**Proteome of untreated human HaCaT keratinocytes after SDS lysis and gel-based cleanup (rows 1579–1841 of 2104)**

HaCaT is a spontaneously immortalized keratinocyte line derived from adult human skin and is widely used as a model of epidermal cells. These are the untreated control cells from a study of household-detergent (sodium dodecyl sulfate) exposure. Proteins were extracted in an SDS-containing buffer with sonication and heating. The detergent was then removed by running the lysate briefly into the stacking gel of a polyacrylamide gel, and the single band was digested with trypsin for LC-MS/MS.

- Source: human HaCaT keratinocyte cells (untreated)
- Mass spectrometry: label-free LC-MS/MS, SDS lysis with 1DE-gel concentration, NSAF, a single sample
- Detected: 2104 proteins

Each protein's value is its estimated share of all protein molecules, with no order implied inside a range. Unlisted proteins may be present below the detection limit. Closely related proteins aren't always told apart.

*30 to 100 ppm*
gene_name	description
A0A087WUM2	L-lactate dehydrogenase (A0A087WUM2_HUMAN)
A0A087WXU3	Extended synaptotagmin-2 (A0A087WXU3_HUMAN)
A0A087WYP7	Transducin beta-like protein 3 (A0A087WYP7_HUMAN)
A0A087WYS0	MICOS complex subunit MIC60 (A0A087WYS0_HUMAN)
A0A087WZ15	Adenylyl cyclase-associated protein (A0A087WZ15_HUMAN)
A0A087X0K1	Calcium-binding protein 39 (A0A087X0K1_HUMAN)
A0A0J9YWM1	60 kDa poly(U)-binding-splicing factor (Fragment) (A0A0J9YWM1_HUMAN)
ABAT	(S)-3-amino-2-methylpropionate transaminase (H3BNQ7_HUMAN)
ABHD16A	Alpha/beta hydrolase domain-containing protein 16A (A0A0G2JJD3_HUMAN)
ACADSB	Short/branched chain specific acyl-CoA dehydrogenase, mitochondrial
ACSF2	Medium-chain acyl-CoA ligase ACSF2, mitochondrial (Fragment) (D6RF87_HUMAN)
ACTN2	Alpha-actinin-2 (A0A494C166_HUMAN)
ACTR1B	Beta-centractin
ADAM10	Disintegrin and metalloproteinase domain-containing protein 10
AGPAT5	1-acyl-sn-glycerol-3-phosphate acyltransferase epsilon
ALCAM	CD166 antigen
ALDH1A2	Retinal dehydrogenase 2 (H0YMG7_HUMAN)
ALDH1B1	Aldehyde dehydrogenase X, mitochondrial
ALPI	Intestinal-type alkaline phosphatase
ANP32E	Acidic leucine-rich nuclear phosphoprotein 32 family member E (E9PLC4_HUMAN)
AP1M2	AP-1 complex subunit mu-2 (Fragment) (K7EJJ1_HUMAN)
AP2A1	AP-2 complex subunit alpha-1
APRT	Adenine phosphoribosyltransferase (Fragment) (H3BQB1_HUMAN)
ARL2	ADP-ribosylation factor-like protein 2
ASAH1	Ceramidase (A0A1B0GTM3_HUMAN)
ATL2	Atlastin-2
ATP12A	Potassium-transporting ATPase alpha chain 2
ATP1A4	Sodium/potassium-transporting ATPase subunit alpha-4 (E9PRA5_HUMAN)
ATP6V1H	V-type proton ATPase subunit H (G3V126_HUMAN)
B4DND0	Uridine phosphorylase 1 (B4DND0_HUMAN)
BCCIP	BRCA2 and CDKN1A-interacting protein
BCHE	Carboxylic ester hydrolase (F8WEX7_HUMAN)
BCL2L13	Bcl-2-like protein 13 (A0A087WX97_HUMAN)
BCS1L	Mitochondrial chaperone BCS1 (Fragment) (H7C492_HUMAN)
BYSL	Bystin
CAPN2	Calpain-2 catalytic subunit
CARM1	Coactivator-associated arginine methyltransferase 1 (Fragment) (K7EQA8_HUMAN)
CBR3	Carbonyl reductase [NADPH] 3
CCAR2	Cell cycle and apoptosis regulator protein 2 (Fragment) (E5RHJ4_HUMAN)
CCDC137	Coiled-coil domain-containing protein 137 (Fragment) (I3L0U5_HUMAN)
CDH3	Cadherin-3
CDS2	Phosphatidate cytidylyltransferase 2
CELF2	CUGBP Elav-like family member 2 (A0A1B0GU44_HUMAN)
CERS2	Ceramide synthase 2 (Fragment) (H0YLQ6_HUMAN)
CFAP20	Cilia- and flagella-associated protein 20
CHMP4B	Charged multivesicular body protein 4b
CLIC4	Chloride intracellular channel protein 4
CLINT1	Clathrin interactor 1
CLTCL1	Clathrin heavy chain 2 (A0A087WX41_HUMAN)
CNOT9	CCR4-NOT transcription complex subunit 9
CNPY3	Protein canopy homolog 3
COA7	Cytochrome c oxidase assembly factor 7
COPB2	Coatomer subunit beta' (A0A7I2V258_HUMAN)
COPS4	COP9 signalosome complex subunit 4 (D6RAX7_HUMAN)
CORO1B	Coronin-1B
CORO2A	Coronin-2A
CPNE2	Copine-2
CRNKL1	Crooked neck-like protein 1 (Q5JY65_HUMAN)
CSE1L	Exportin-2
CSNK1E	Non-specific serine/threonine protein kinase (Fragment) (A0A669KBC0_HUMAN)
CSTF3	Cleavage stimulation factor subunit 3 (E9PLP8_HUMAN)
CUL4A	Cullin-4A (A0A0A0MR50_HUMAN)
CYFIP1	Cytoplasmic FMR1-interacting protein 1 (Fragment) (A0A087WVZ5_HUMAN)
CYP4F12	Cytochrome P450 4F12
DDX23	Probable ATP-dependent RNA helicase DDX23
DDX52	Probable ATP-dependent RNA helicase DDX52
DERL1	Derlin (B4E1G1_HUMAN)
DHTKD1	2-oxoadipate dehydrogenase complex component E1
DNPEP	Aspartyl aminopeptidase (E5RIA4_HUMAN)
DNTTIP2	Deoxynucleotidyltransferase terminal-interacting protein 2
DSG1	Desmoglein-1
DSG2	Desmoglein-2
EDEM1	ER degradation-enhancing alpha-mannosidase-like protein 1
EEF1E1	Eukaryotic translation elongation factor 1 epsilon-1 (D6RBD7_HUMAN)
EHD1	EH domain-containing protein 1 (A0A024R571_HUMAN)
EHD3	EH domain-containing protein 3
EIF1AY	Eukaryotic translation initiation factor 4C (A6NJH9_HUMAN)
EIF3B	Eukaryotic translation initiation factor 3 subunit B
EIF3G	Eukaryotic translation initiation factor 3 subunit G (Fragment) (K7EL20_HUMAN)
EIF3J	Eukaryotic translation initiation factor 3 subunit J
EMC1	ER membrane protein complex subunit 1
ENDOG	Endonuclease G, mitochondrial
EXOSC1	Exosome complex component CSL4 (B1AMU3_HUMAN)
EXOSC7	Exosome complex component RRP42
F6TLX2	Glyoxalase domain-containing protein 4 (F6TLX2_HUMAN)
F8WEE2	Polymerase delta-interacting protein 3 (F8WEE2_HUMAN)
FAHD2B	Oxaloacetate tautomerase FAHD2B, mitochondrial
FAM120A	Constitutive coactivator of PPAR-gamma-like protein 1 (Fragment) (A0A0C4DG79_HUMAN)
FAM210A	Protein FAM210A (Fragment) (K7EK00_HUMAN)
FIP1L1	Pre-mRNA 3'-end-processing factor FIP1
FKBP9	Peptidyl-prolyl cis-trans isomerase FKBP9
FLNB	Filamin-B (A0A804HK76_HUMAN)
FYTTD1	UAP56-interacting factor
GADD45GIP1	Large ribosomal subunit protein mL64
GALNT7	Polypeptide N-acetylgalactosaminyltransferase (Fragment) (H0YAH3_HUMAN)
GCDH	Glutaryl-CoA dehydrogenase, mitochondrial
GDAP1	Ganglioside-induced differentiation-associated protein 1 (A0A6Q8PEZ4_HUMAN)
GLA	Alpha-galactosidase (A0A3B3IUC4_HUMAN)
GLS	Glutaminase kidney isoform, mitochondrial
GMPS	GMP synthase [glutamine-hydrolyzing]
GNA14	Guanine nucleotide-binding protein subunit alpha-14
GNPNAT1	Glucosamine 6-phosphate N-acetyltransferase (Fragment) (G3V4W4_HUMAN)
GOSR1	Golgi SNAP receptor complex member 1 (E9PCW1_HUMAN)
GRWD1	Glutamate-rich WD repeat-containing protein 1
GTF2I	General transcription factor II-I (A0A494C1K3_HUMAN)
H6PD	GDH/6PGL endoplasmic bifunctional protein
HK2	Hexokinase-2
HNRNPUL1	Heterogeneous nuclear ribonucleoprotein U-like protein 1 (A0A0A0MRA5_HUMAN)
HSD17B7	3-keto-steroid reductase/17-beta-hydroxysteroid dehydrogenase 7
HSPH1	Heat shock protein 105 kDa (A0A0A0MSM0_HUMAN)
IBA57	Iron-sulfur cluster assembly factor IBA57, mitochondrial
IK	Protein Red
INPP5K	Inositol polyphosphate 5-phosphatase K (Fragment) (C9JZB0_HUMAN)
IPO5	Importin-5 (Fragment) (H0Y8C6_HUMAN)
IQGAP1	Ras GTPase-activating-like protein IQGAP1 (H0YLE8_HUMAN)
IRF6	Interferon regulatory factor 6
ITGA3	Integrin alpha-3
ITGB4	Integrin beta-4
JAKMIP1	Janus kinase and microtubule-interacting protein 1 (A0A1B0GUE0_HUMAN)
KIAA2013	Uncharacterized protein KIAA2013
KPNA1	Importin subunit alpha-5 (Fragment) (C9JYI4_HUMAN)
KPNA5	Importin subunit alpha-6
KRT84	Keratin, type II cuticular Hb4
LAMP2	Lysosome-associated membrane glycoprotein 2
LASP1	LIM and SH3 domain protein 1 (Fragment) (C9J9W2_HUMAN)
LMAN2L	VIP36-like protein
LPCAT1	Lysophosphatidylcholine acyltransferase 1 (Fragment) (A0A0G2JQ62_HUMAN)
M0QYH0	Procollagen galactosyltransferase 1 (Fragment) (M0QYH0_HUMAN)
MAGT1	Dolichyl-diphosphooligosaccharide--protein glycosyltransferase subunit MAGT1 (A0A087WU53_HUMAN)
MAOB	Amine oxidase [flavin-containing] B
MAPK1	Mitogen-activated protein kinase 1
MATR3	Matrin-3 (A0A0R4J2E8_HUMAN)
MCCC1	Methylcrotonoyl-CoA carboxylase subunit alpha, mitochondrial (Fragment) (E9PG35_HUMAN)
MCM3	DNA replication licensing factor MCM3
MCM5	DNA replication licensing factor MCM5 (B1AHB1_HUMAN)
MCTS2	Malignant T-cell-amplified sequence 2
MED4	Mediator of RNA polymerase II transcription subunit 4 (Fragment) (Q5T911_HUMAN)
METAP1	Methionine aminopeptidase 1
MRPL54	Large ribosomal subunit protein mL54
MRPS11	Small ribosomal subunit protein uS11m
MRPS12	Small ribosomal subunit protein uS12m
MRPS18A	39S ribosomal protein S18a, mitochondrial (Fragment) (Q5QPA5_HUMAN)
MRPS30	Large ribosomal subunit protein mL65
MT-ND2	NADH-ubiquinone oxidoreductase chain 2
MTFP1	Mitochondrial 18 kDa protein (B5MC22_HUMAN)
MTHFD1	C-1-tetrahydrofolate synthase, cytoplasmic (F5H2F4_HUMAN)
MYH9	Myosin-9
NADK2	NAD kinase 2, mitochondrial (A0A0C4DGV3_HUMAN)
NAP1L1	Nucleosome assembly protein 1-like 1 (B7Z9C2_HUMAN)
NELFCD	Negative elongation factor C/D (H0UI80_HUMAN)
NFS1	Cysteine desulfurase
NMNAT1	Nicotinamide/nicotinic acid mononucleotide adenylyltransferase 1
NMT1	Glycylpeptide N-tetradecanoyltransferase (A0A7I2V539_HUMAN)
NOC3L	Nucleolar complex protein 3 homolog
NOLC1	Nucleolar and coiled-body phosphoprotein 1 (Fragment) (A0A0A0MRM9_HUMAN)
NOP2	28S rRNA (cytosine(4447)-C(5))-methyltransferase
NPEPPS	Aminopeptidase (A0A7I2V389_HUMAN)
NSFL1C	NSFL1 cofactor p47
NSUN2	RNA cytosine C(5)-methyltransferase NSUN2
NSUN5	28S rRNA (cytosine-C(5))-methyltransferase
NUDT5	ADP-sugar pyrophosphatase (A6NCQ0_HUMAN)
NUP160	Nuclear pore complex protein Nup160 (Fragment) (G3V198_HUMAN)
NUP88	Nuclear pore complex protein Nup88 (Fragment) (J3KMX1_HUMAN)
OAS3	2'-5'-oligoadenylate synthase 3 (A0A7P0T8S7_HUMAN)
ODR4	Protein odr-4 homolog
OSTF1	Osteoclast-stimulating factor 1
PAK1IP1	p21-activated protein kinase-interacting protein 1
PARS2	Probable proline--tRNA ligase, mitochondrial
PCID2	PCI domain-containing protein 2
PDF	Peptide deformylase, mitochondrial
PDPR	Pyruvate dehydrogenase phosphatase regulatory subunit, mitochondrial (A8MT40_HUMAN)
PEX14	Peroxisomal membrane protein PEX14
PI4K2A	Phosphatidylinositol 4-kinase type 2-alpha
PITRM1	Pitrilysin metalloproteinase 1 (A0A0A0MRX9_HUMAN)
PLOD1	Procollagen-lysine,2-oxoglutarate 5-dioxygenase 1
PLOD3	Multifunctional procollagen lysine hydroxylase and glycosyltransferase LH3
POLDIP3	Polymerase delta-interacting protein 3 (F6VRR5_HUMAN)
POLR1D	DNA-directed RNA polymerase I subunit D (A0A0R4J2F3_HUMAN)
POLR2C	DNA-directed RNA polymerase II subunit RPB3
PON2	Paraoxonase (A0A0J9YXF2_HUMAN)
PPM1G	Protein phosphatase 1G
PQBP1	Polyglutamine-binding protein 1 (Fragment) (A0A5H1ZRR1_HUMAN)
PRKDC	DNA-dependent protein kinase catalytic subunit
PRMT8	Protein arginine N-methyltransferase 8
PRPF3	U4/U6 small nuclear ribonucleoprotein Prp3
PRPF31	Pre-mRNA-processing factor 31 (E7EVX8_HUMAN)
PRPF38A	Pre-mRNA-splicing factor 38A
PRPF40A	Pre-mRNA-processing factor 40 homolog A (A0A7N4I394_HUMAN)
PRPF6	Pre-mRNA-processing factor 6
PRPS2	Ribose-phosphate pyrophosphokinase 2
PTBP2	Polypyrimidine tract-binding protein 2
RAB9B	Ras-related protein Rab-9B
RAD23A	UV excision repair protein RAD23 homolog A (A0A494C0B4_HUMAN)
RALYL	RNA-binding Raly-like protein (B3KT61_HUMAN)
RAVER1	Ribonucleoprotein PTB-binding 1 (A0A087WZ13_HUMAN)
RBM28	RNA-binding protein 28
RBM4	RNA-binding protein 4 (D6R9K7_HUMAN)
REEP6	Receptor expression-enhancing protein (Fragment) (A8MXN1_HUMAN)
RER1	Protein RER1 (Fragment) (A0A0A0MR06_HUMAN)
RPA1	Replication protein A 70 kDa DNA-binding subunit
RPA3	Replication protein A 14 kDa subunit
RRAGB	Ras-related GTP-binding protein B
RRP15	RRP15-like protein
RRP1B	Ribosomal RNA processing protein 1 homolog B
RTN3	Reticulon-3
RTN4IP1	Reticulon-4-interacting protein 1, mitochondrial (G3V1R2_HUMAN)
SARS2	Seryl-tRNA synthetase (M0QWZ7_HUMAN)
SART1	U4/U6.U5 tri-snRNP-associated protein 1
SDF2	Stromal cell-derived factor 2
SEC23A	Protein transport protein SEC23 (F5H365_HUMAN)
SERPINB12	Serpin B12
SERPINB7	Serpin B7
SF1	Splicing factor 1 (A0A7P0T9U7_HUMAN)
SF3B2	Splicing factor 3B subunit 2 (E9PPJ0_HUMAN)
SLC27A4	Long-chain fatty acid transport protein 4
SLFN5	Schlafen family member 5
SMARCA5	SWI/SNF-related matrix-associated actin-dependent regulator of chromatin subfamily A member 5
SNAP91	Clathrin coat assembly protein AP180 (Fragment) (E5RFC6_HUMAN)
SNTB2	Beta-2-syntrophin (Fragment) (A0A140TA73_HUMAN)
SOX15	Transcription factor SOX-15
SPATS2L	DNA polymerase-transactivated protein 6, isoform CRA_b (B8ZZZ7_HUMAN)
STEAP3	Metalloreductase STEAP3
STT3B	Dolichyl-diphosphooligosaccharide--protein glycosyltransferase subunit STT3B
STX18	Syntaxin-18 (D6RF48_HUMAN)
STXBP3	Syntaxin-binding protein 3
SUPV3L1	ATP-dependent RNA helicase SUPV3L1, mitochondrial
TBL3	Transducin beta-like protein 3
TEAD4	Transcriptional enhancer factor TEF-3 (A0A0A0MRF3_HUMAN)
TES	Testin
TEX10	Testis-expressed protein 10
TFB2M	Dimethyladenosine transferase 2, mitochondrial
THYN1	Thymocyte nuclear protein 1
TIMM21	Mitochondrial import inner membrane translocase subunit Tim21
TMEM201	Transmembrane protein 201
TMX4	Thioredoxin-related transmembrane protein 4
TOLLIP	Toll-interacting protein (F2Z2Y8_HUMAN)
TOP1MT	DNA topoisomerase I (Fragment) (E5RIC7_HUMAN)
TOR1AIP2	Torsin-1A-interacting protein 2
TOR4A	Torsin-4A
TP63	Tumor protein 63
TPD52L2	Tumor protein D54 (A0A087WYR3_HUMAN)
TRAM1	Translocating chain-associated membrane protein 1 (G3XAN4_HUMAN)
TREX1	Exodeoxyribonuclease III (C9J052_HUMAN)
TRIM25	E3 ubiquitin/ISG15 ligase TRIM25
TRMT6	tRNA (adenine(58)-N(1))-methyltransferase non-catalytic subunit TRM6
TTLL12	Tubulin--tyrosine ligase-like protein 12
TUBAL3	Tubulin alpha chain-like 3
UBE2G2	Ubiquitin-conjugating enzyme E2 G2
UBXN4	UBX domain-containing protein 4
UCHL5	Ubiquitin carboxyl-terminal hydrolase (Q5LJA5_HUMAN)
UFD1	Ubiquitin recognition factor in ER-associated degradation protein 1 (Fragment) (C9IZG3_HUMAN)
UGDH	UDP-glucose 6-dehydrogenase
UGP2	UTP--glucose-1-phosphate uridylyltransferase (A0A087WYS1_HUMAN)
UGT1A9	UDP-glucuronosyltransferase 1A9
USO1	General vesicular transport factor p115
WDR1	WD repeat-containing protein 1
WDR43	WD repeat-containing protein 43
XRN2	5'-3' exoribonuclease 2
YARS1	Tyrosine--tRNA ligase (A0A6Q8PFX2_HUMAN)
YES1	Tyrosine-protein kinase (J3QRU1_HUMAN)
YY1	Transcriptional repressor protein YY1
ZC3H14	Zinc finger CCCH domain-containing protein 14 (Fragment) (A0A087WTC9_HUMAN)
ZFP91	E3 ubiquitin-protein ligase ZFP91